## CE 18:2;O

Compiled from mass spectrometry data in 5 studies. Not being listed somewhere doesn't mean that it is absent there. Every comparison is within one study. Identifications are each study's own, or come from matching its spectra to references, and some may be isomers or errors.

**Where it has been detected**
- blood plasma (Mus musculus) — 2 studies
- blood plasma (Homo sapiens) — 1 study
- heart ventricle (Mus musculus) — 1 study
- blood plasma (Rattus norvegicus) — 1 study

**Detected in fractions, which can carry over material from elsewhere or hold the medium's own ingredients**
- kidney cortex, mitochondria (Rattus norvegicus) — 1 study

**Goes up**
- high-fat diet vs low-fat control diet, after meal [blood plasma of rats fed a high-fat diet vs blood plasma of rats fed a low-fat control diet]: 2.5x (n=10)
- alkylglycerol diet vs standard chow, in dilated cardiomyopathy [blood plasma of 26-week-old female mice]: 5.4x (n=7)
- alkylglycerol diet vs standard chow, in non-transgenic mice [blood plasma of 26-week-old female mice]: 2.7x (n=11)

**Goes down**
- alkylglycerol diet vs standard chow, in dilated cardiomyopathy [blood plasma of 26-week-old male mice]: 2x (n=8)
- streptozotocin-induced diabetes (16 weeks) vs non-diabetic vehicle [blood plasma of adult male FVB/NJ mice]: 1.6x (n=6)
- caPI3K transgene (homozygous) vs non-transgenic, females [ventricles of approximately 20-week-old female FVB/N mice]: 1.6x (n=12)